# Homo sapiens SLC47A2 Multidrug and toxin extrusion protein 2

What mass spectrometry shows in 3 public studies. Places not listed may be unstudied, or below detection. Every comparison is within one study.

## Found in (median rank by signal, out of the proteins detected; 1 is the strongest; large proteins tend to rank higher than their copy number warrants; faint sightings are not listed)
  kidney cortex | rank 3800 of 6200 (1 study)
  hESC-derived organoids | rank 4200 of 7200 (1 study)

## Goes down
  IFN-γ (24 h) vs no IFN-γ, both with PTP4A1 siRNA — human NCI-H1944 lung adenocarcinoma cells — 1.7x (n=3)